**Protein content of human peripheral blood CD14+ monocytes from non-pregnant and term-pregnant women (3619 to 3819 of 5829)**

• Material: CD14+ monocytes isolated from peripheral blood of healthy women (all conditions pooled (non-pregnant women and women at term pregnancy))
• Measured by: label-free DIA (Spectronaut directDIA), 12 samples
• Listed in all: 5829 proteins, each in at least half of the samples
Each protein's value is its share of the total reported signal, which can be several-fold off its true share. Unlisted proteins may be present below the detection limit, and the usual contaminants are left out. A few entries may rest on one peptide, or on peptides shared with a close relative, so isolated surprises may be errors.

gene_name,accession,description,share (ppm)
TAF2,Q6P1X5,Transcription initiation factor TFIID subunit 2,4.9
TDP1,Q9NUW8,Tyrosyl-DNA phosphodiesterase 1,4.9
THUMPD3,Q9BV44,tRNA (guanine(6)-N(2))-methyltransferase THUMP3,4.9
PSMG1,O95456,Proteasome assembly chaperone 1,4.9
MRPL41,Q8IXM3,Large ribosomal subunit protein mL41,4.9
LXN,Q9BS40,Latexin,4.9
UQCC2,Q9BRT2,Ubiquinol-cytochrome c reductase complex assembly factor 2,4.9
PSME3IP1,Q9GZU8,PSME3-interacting protein,4.9
ALG3,Q92685,"Dol-P-Man:Man(5)GlcNAc(2)-PP-Dol alpha-1,3-mannosyltransferase",4.9
SRPK1,Q96SB4,SRSF protein kinase 1,4.9
ITGA6,P23229,Integrin alpha-6,4.8
RPS6KA5,O75582,Ribosomal protein S6 kinase alpha-5,4.8
FDX1,P10109,"Adrenodoxin, mitochondrial",4.8
PFKFB4,Q16877,"6-phosphofructo-2-kinase/fructose-2,6-bisphosphatase 4",4.8
AKAP17A,Q02040,A-kinase anchor protein 17A,4.8
EHD3,Q9NZN3,EH domain-containing protein 3,4.8
MAIP1,Q8WWC4,"m-AAA protease-interacting protein 1, mitochondrial",4.8
SLC25A19,Q9HC21,Mitochondrial thiamine pyrophosphate carrier,4.8
BAK1,Q16611,Bcl-2 homologous antagonist/killer,4.8
EPB41L2,E9PHY5,Band 4.1-like protein 2,4.8
NOP10,Q9NPE3,H/ACA ribonucleoprotein complex subunit 3,4.8
DIP2B,Q9P265,Disco-interacting protein 2 homolog B,4.8
RAB43,Q86YS6,Ras-related protein Rab-43,4.8
POLR2H,P52434,"DNA-directed RNA polymerases I, II, and III subunit RPABC3",4.8
CD4,P01730,T-cell surface glycoprotein CD4,4.8
NOC4L,Q9BVI4,Nucleolar complex protein 4 homolog,4.8
TSC2,P49815,Tuberin,4.8
GGPS1,O95749,Geranylgeranyl pyrophosphate synthase,4.8
RDH14,Q9HBH5,Retinol dehydrogenase 14,4.8
CLIC2,O15247,Chloride intracellular channel protein 2,4.8
TMEM167B,Q9NRX6,Protein kish-B,4.8
ACOX3,O15254,Peroxisomal acyl-coenzyme A oxidase 3,4.8
BACH1,O14867,Transcription regulator protein BACH1,4.8
CHAMP1,Q96JM3,Chromosome alignment-maintaining phosphoprotein 1,4.7
TTC4,O95801,Tetratricopeptide repeat protein 4,4.7
PSME4,Q14997,Proteasome activator complex subunit 4,4.7
MGRN1,O60291,E3 ubiquitin-protein ligase MGRN1,4.7
IFT74,Q96LB3,Intraflagellar transport protein 74 homolog,4.7
SCAMP4,Q969E2,Secretory carrier-associated membrane protein 4,4.7
SMARCB1,Q12824,SWI/SNF-related matrix-associated actin-dependent regulator of chromatin subfamily B member 1,4.7
PDLIM2,Q96JY6,PDZ and LIM domain protein 2,4.7
ASMTL,O95671,Probable bifunctional dTTP/UTP pyrophosphatase/methyltransferase protein,4.7
COG2,Q14746,Conserved oligomeric Golgi complex subunit 2,4.7
COX15,Q7KZN9,Heme A synthase COX15,4.7
CLCC1,Q96S66,Chloride channel CLIC-like protein 1,4.7
NUDT9,Q9BW91,"ADP-ribose pyrophosphatase, mitochondrial",4.7
RHOT2,Q8IXI1,Mitochondrial Rho GTPase 2,4.7
RGS18,Q9NS28,Regulator of G-protein signaling 18,4.7
DNAJC1,Q96KC8,DnaJ homolog subfamily C member 1,4.7
TMEM70,Q9BUB7,"Transmembrane protein 70, mitochondrial",4.7
CYB5A,P00167,Cytochrome b5,4.7
TMEM126A,Q9H061,Transmembrane protein 126A,4.7
PILRA,Q9UKJ1,Paired immunoglobulin-like type 2 receptor alpha,4.7
MRPL54,Q6P161,Large ribosomal subunit protein mL54,4.7
DYRK1A,Q13627,Dual specificity tyrosine-phosphorylation-regulated kinase 1A,4.7
CHMP7,Q8WUX9,Charged multivesicular body protein 7,4.7
SH2D3C,Q8N5H7,SH2 domain-containing protein 3C,4.7
STK17B,O94768,Serine/threonine-protein kinase 17B,4.6
LGALS12,Q96DT0,Galectin-12,4.6
MRPL24,Q96A35,Large ribosomal subunit protein uL24m,4.6
HDDC3,Q8N4P3,"Guanosine-3',5'-bis(diphosphate) 3'-pyrophosphohydrolase MESH1",4.6
MYL9,P24844,Myosin regulatory light polypeptide 9,4.6
MRPS18A,Q9NVS2,Large ribosomal subunit protein mL66,4.6
QTRT1,Q9BXR0,Queuine tRNA-ribosyltransferase catalytic subunit 1,4.6
EFR3A,Q14156,Protein EFR3 homolog A,4.6
CD2BP2,O95400,CD2 antigen cytoplasmic tail-binding protein 2,4.6
ACYP2,P14621,Acylphosphatase-2,4.6
GGACT,Q9BVM4,Gamma-glutamylaminecyclotransferase,4.6
NTMT1,Q9BV86,N-terminal Xaa-Pro-Lys N-methyltransferase 1,4.6
PIGU,Q9H490,GPI-anchor transamidase component PIGU,4.6
MKLN1,Q9UL63,Muskelin,4.6
REPS1,Q96D71,RalBP1-associated Eps domain-containing protein 1,4.6
HMGN3,Q15651,High mobility group nucleosome-binding domain-containing protein 3,4.6
SRSF5,Q13243,Serine/arginine-rich splicing factor 5,4.6
ALCAM,Q13740,CD166 antigen,4.6
RIMOC1,A6NDU8,RAB7A-interacting MON1-CCZ1 complex subunit 1,4.6
RGS19,P49795,Regulator of G-protein signaling 19,4.6
NUCKS1,Q9H1E3,Nuclear ubiquitous casein and cyclin-dependent kinase substrate 1,4.6
CHMP5,Q9NZZ3,Charged multivesicular body protein 5,4.6
PTBP2,Q9UKA9,Polypyrimidine tract-binding protein 2,4.6
NPL,Q9BXD5,N-acetylneuraminate lyase,4.6
COX7C,P15954,"Cytochrome c oxidase subunit 7C, mitochondrial",4.6
TBRG4,Q969Z0,FAST kinase domain-containing protein 4,4.6
PANK2,Q9BZ23,"Pantothenate kinase 2, mitochondrial",4.6
MRPL13,Q9BYD1,Large ribosomal subunit protein uL13m,4.6
GIMAP1-GIMAP5,A0A087WTJ2,GIMAP1-GIMAP5 readthrough,4.6
MRPS33,Q9Y291,Small ribosomal subunit protein mS33,4.6
FBXW11,Q9UKB1,F-box/WD repeat-containing protein 11,4.5
ECSIT,Q9BQ95,"Evolutionarily conserved signaling intermediate in Toll pathway, mitochondrial",4.5
BORCS5,Q969J3,BLOC-1-related complex subunit 5,4.5
PSEN1,P49768,Presenilin-1,4.5
IL17RA,Q96F46,Interleukin-17 receptor A,4.5
SETD7,Q8WTS6,Histone-lysine N-methyltransferase SETD7,4.5
CLEC4A,Q9UMR7,C-type lectin domain family 4 member A,4.5
VPS37A,Q8NEZ2,Vacuolar protein sorting-associated protein 37A,4.5
BMX,P51813,Cytoplasmic tyrosine-protein kinase BMX,4.5
PATL1,Q86TB9,Protein PAT1 homolog 1,4.5
RPRD2,Q5VT52,Regulation of nuclear pre-mRNA domain-containing protein 2,4.5
SIGMAR1,Q99720,Sigma non-opioid intracellular receptor 1,4.5
GATAD2B,Q8WXI9,Transcriptional repressor p66-beta,4.5
TTC9C,Q8N5M4,Tetratricopeptide repeat protein 9C,4.5
ATP2B1,P20020,Plasma membrane calcium-transporting ATPase 1,4.4
SMARCA4,P51532,SWI/SNF-related matrix-associated actin-dependent regulator of chromatin subfamily A member 4,4.4
EIF4E2,O60573,Eukaryotic translation initiation factor 4E type 2,4.4
PXMP2,Q9NR77,Peroxisomal membrane protein 2,4.4
NPC1,O15118,NPC intracellular cholesterol transporter 1,4.4
PIP4K2C,Q8TBX8,Phosphatidylinositol 5-phosphate 4-kinase type-2 gamma,4.4
MED20,Q9H944,Mediator of RNA polymerase II transcription subunit 20,4.4
COQ6,Q9Y2Z9,"Ubiquinone biosynthesis monooxygenase COQ6, mitochondrial",4.4
ARID3A,Q99856,AT-rich interactive domain-containing protein 3A,4.4
DENND4A,Q7Z401,C-myc promoter-binding protein,4.4
SLC15A3,Q8IY34,Solute carrier family 15 member 3,4.4
PIP4P1,Q86T03,"Type 1 phosphatidylinositol 4,5-bisphosphate 4-phosphatase",4.4
MPV17,P39210,Mitochondrial inner membrane protein Mpv17,4.4
MFSD1,Q9H3U5,Lysosomal dipeptide transporter MFSD1,4.4
FPGT,O14772,Fucose-1-phosphate guanylyltransferase,4.4
FHL3,Q13643,Four and a half LIM domains protein 3,4.4
ALG6,Q9Y672,"Dolichyl pyrophosphate Man9GlcNAc2 alpha-1,3-glucosyltransferase",4.4
SPART,Q8N0X7,Spartin,4.4
RIPOR1,Q6ZS17,Rho family-interacting cell polarization regulator 1,4.4
PEX16,Q9Y5Y5,Peroxisomal membrane protein PEX16,4.4
RNF2,Q99496,E3 ubiquitin-protein ligase RING2,4.4
UEVLD,Q8IX04,Ubiquitin-conjugating enzyme E2 variant 3,4.4
TNIP1,Q15025,TNFAIP3-interacting protein 1,4.4
MRPL15,Q9P015,Large ribosomal subunit protein uL15m,4.4
ENG,P17813,Endoglin,4.3
NSUN5,Q96P11,28S rRNA (cytosine-C(5))-methyltransferase,4.3
PRRC2A,P48634,Protein PRRC2A,4.3
GIGYF2,Q6Y7W6,GRB10-interacting GYF protein 2,4.3
RFX5,P48382,DNA-binding protein RFX5,4.3
LMAN2L,Q9H0V9,VIP36-like protein,4.3
CEACAM1,P13688,Cell adhesion molecule CEACAM1,4.3
EMC10,Q5UCC4,ER membrane protein complex subunit 10,4.3
KIF13A,Q9H1H9,Kinesin-like protein KIF13A,4.3
MRPL38,Q96DV4,Large ribosomal subunit protein mL38,4.3
MRPL19,P49406,Large ribosomal subunit protein bL19m,4.3
TMEM35B,Q8NCS4,Transmembrane protein 35B,4.3
SLC67A1,Q96BI1,Solute carrier family 67 member A1,4.3
RABGAP1L,Q5R372,Rab GTPase-activating protein 1-like,4.3
ZEB2,O60315,Zinc finger E-box-binding homeobox 2,4.3
PPP1R2,P41236,Protein phosphatase inhibitor 2,4.3
IKZF1,Q13422,DNA-binding protein Ikaros,4.3
ARHGEF11,O15085,Rho guanine nucleotide exchange factor 11,4.2
TMEM11,P17152,"Transmembrane protein 11, mitochondrial",4.2
SIRT5,Q9NXA8,"NAD-dependent protein deacylase sirtuin-5, mitochondrial",4.2
RASA3,Q14644,Ras GTPase-activating protein 3,4.2
PDLIM1,O00151,PDZ and LIM domain protein 1,4.2
DCAF1,Q9Y4B6,DDB1- and CUL4-associated factor 1,4.2
YTHDF2,Q9Y5A9,YTH domain-containing family protein 2,4.2
IVNS1ABP,Q9Y6Y0,Influenza virus NS1A-binding protein,4.2
UBE2Q1,Q7Z7E8,Ubiquitin-conjugating enzyme E2 Q1,4.2
SLIT1,O75093,Slit homolog 1 protein,4.2
MEAF6,Q9HAF1,Chromatin modification-related protein MEAF6,4.2
ENDOD1,O94919,Endonuclease domain-containing 1 protein,4.2
AUP1,Q9Y679,Lipid droplet-regulating VLDL assembly factor AUP1,4.2
PIP4P2,Q8N4L2,"Type 2 phosphatidylinositol 4,5-bisphosphate 4-phosphatase",4.2
RAB1A,P62820,Ras-related protein Rab-1A,4.2
ECI2,O75521,Enoyl-CoA delta isomerase 2,4.2
SVIL,O95425,Supervillin,4.2
TIMM8A,O60220,Mitochondrial import inner membrane translocase subunit Tim8 A,4.2
GTF2E2,P29084,Transcription initiation factor IIE subunit beta,4.2
MIF4GD,A9UHW6,MIF4G domain-containing protein,4.1
MYO7B,Q6PIF6,Unconventional myosin-VIIb,4.1
RTF2,Q9BY42,Replication termination factor 2,4.1
ERLEC1,Q96DZ1,Endoplasmic reticulum lectin 1,4.1
DNASE1L1,P49184,Deoxyribonuclease-1-like 1,4.1
ELOA,A0A024RAC6,Elongin-A,4.1
ZNF512,Q96ME7,Zinc finger protein 512,4.1
SP110,Q9HB58,Sp110 nuclear body protein,4.1
STS,P08842,Steryl-sulfatase,4.1
DNTTIP1,Q9H147,Deoxynucleotidyltransferase terminal-interacting protein 1,4.1
ENPP7,Q6UWV6,Ectonucleotide pyrophosphatase/phosphodiesterase family member 7,4.1
TRIP11,Q15643,Thyroid receptor-interacting protein 11,4.1
RBKS,Q9H477,Ribokinase,4.1
CSNK1D,P48730,Casein kinase I isoform delta,4.1
COX20,Q5RI15,"Cytochrome c oxidase assembly protein COX20, mitochondrial",4.1
COQ8A,Q8NI60,"Atypical kinase COQ8A, mitochondrial",4.1
CD86,P42081,T-lymphocyte activation antigen CD86,4.1
RAB22A,Q9UL26,Ras-related protein Rab-22A,4.1
SGF29,Q96ES7,SAGA-associated factor 29,4.1
UBE2A,P49459,Ubiquitin-conjugating enzyme E2 A,4.1
UBAP2L,Q14157,Ubiquitin-associated protein 2-like,4.1
BCAT1,P54687,"Branched-chain-amino-acid aminotransferase, cytosolic",4.1
DIS3L2,Q8IYB7,DIS3-like exonuclease 2,4.1
OTULIN,Q96BN8,Ubiquitin thioesterase otulin,4.1
MTMR6,Q9Y217,"Phosphatidylinositol-3,5-bisphosphate 3-phosphatase MTMR6",4.1
SSH3,Q8TE77,Protein phosphatase Slingshot homolog 3,4.1
SNX20,Q7Z614,Sorting nexin-20,4.1
MRPL45,Q9BRJ2,Large ribosomal subunit protein mL45,4.1
KEAP1,Q14145,Kelch-like ECH-associated protein 1,4.1
METTL1,Q9UBP6,tRNA (guanine-N(7)-)-methyltransferase,4
ALG2,Q9H553,"Alpha-1,3/1,6-mannosyltransferase ALG2",4
UBP1,Q9NZI7,Upstream-binding protein 1,4
MRPL22,Q9NWU5,Large ribosomal subunit protein uL22m,4
OAT,P04181,"Ornithine aminotransferase, mitochondrial",4
ATXN3,A0A0A0MS38,Ubiquitinyl hydrolase 1,4
MON1B,Q7L1V2,Vacuolar fusion protein MON1 homolog B,4
GTF3C2,Q8WUA4,General transcription factor 3C polypeptide 2,4
MRPS9,P82933,Small ribosomal subunit protein uS9m,4
PRKRA,O75569,Interferon-inducible double-stranded RNA-dependent protein kinase activator A,4
MAP3K20,Q9NYL2,Mitogen-activated protein kinase kinase kinase 20,4